**PPPDE domain-containing protein (DESI1), Gallus gallus [A0A3Q3B0Z9]**

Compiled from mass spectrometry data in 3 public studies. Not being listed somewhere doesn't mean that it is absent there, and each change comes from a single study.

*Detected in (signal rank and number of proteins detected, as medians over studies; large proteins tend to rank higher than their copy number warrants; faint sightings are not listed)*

• brain — no. 1900 of 6300 (1 study)
• chondrogenic micromass culture — no. 3000 of 5900 (1 study)
• liver — no. 3300 of 5300 (1 study)

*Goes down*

• day 15 vs day 1 of chondrogenic culture, in chondrogenic micromass cultures from chicken embryonic limb bud chondroprogenitor cells: quantified only in Day 1 (n=3)